# Polar metabolites in liver of chow-fed male C57BL/6J mice (targeted LC-MS/MS, positive mode)

Male C57BL/6J mice were kept on a standard chow control diet for 30 weeks from 8 weeks of age, as the reference group in a study of high-fat, high-sucrose and combined Western-style diets. Livers were clamp-frozen at cull, and polar metabolites were extracted with methanol, water and chloroform. A preset panel of amino acids, acylcarnitines, nucleosides, amines and vitamins was measured by targeted multiple-reaction-monitoring mass spectrometry in positive ion mode.

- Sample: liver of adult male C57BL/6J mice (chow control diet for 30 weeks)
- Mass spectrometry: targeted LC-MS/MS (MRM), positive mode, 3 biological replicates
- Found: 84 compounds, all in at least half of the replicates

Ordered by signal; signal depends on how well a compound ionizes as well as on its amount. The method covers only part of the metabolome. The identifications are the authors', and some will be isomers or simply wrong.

- Betaine
- Adenosine
- CAR 2:0
- Carnitine
- Histidine
- Taurine
- Lysine
- Butyrylcarnitine
- Trimethylamine
- Leucine or Isoleucine
- Glutamic acid
- Alanine
- Phenylalanine
- Proline
- Valine
- 1-Methylhistamine
- Ornithine
- Tryptophan
- N-Acetylglutamine
- Creatine
- Arginine
- Threonine
- Isovalerylcarnitine
- trans-4-Hydroxyproline
- Homoserine
- Cytidine
- Spermine
- Cytosine
- Tyrosine
- Riboflavin
- ADMA
- Methionine sulfoxide
- Choline
- Trimethylamine N-oxide
- Isoleucine
- Uridine
- Histamine
- Aspartic acid
- Kynurenic acid
- Pyridoxine
- Leucine
- Phosphocholine
- Anserine
- Acetylcholine
- Glutamine
- beta-Alanine
- Serine
- Methionine
- NG-Monomethyl-L-arginine
- Serotonin
- 2-Methylbutyrylcarnitine
- Asparagine
- Citrulline
- Glycine
- Thiamine
- Carnosine
- Glyoxylic acid
- Acetoacetic acid
- Phosphoethanolamine
- 4-Methyl-2-oxovaleric acid
- Cystamine
- 3-Methyl-2-oxovaleric acid
- GABA
- Deoxycytidine
- cAMP
- 3-Aminoisobutyric acid
- Indole-3-propionic acid
- Propionylcarnitine
- Triiodothyronine
- DMGV
- Glycerol
- 3-Hydroxykynurenine
- 5-Aminolevulinic acid
- 5-Hydroxyindoleacetic acid
- Thyroxine
- Arachidonic acid
- Cysteamine
- 3-Methyl-2-oxovaleric acid or 2-Oxoisovaleric acid
- Cysteine
- 2-Aminoadipic acid
- 2-Arachidonoylglycerol
- Anandamide
- Thymidine
- Deoxyadenosine

Betaine, adenosine, acetylcarnitine and free carnitine give the strongest signals, which fits the liver's central role in one-carbon metabolism and fatty acid oxidation. Urea-cycle intermediates (ornithine, arginine, citrulline) and creatine, which the liver finishes synthesising, are all detected. Response differs from compound to compound in this kind of assay, so the ranking reflects signal strength more than true amount.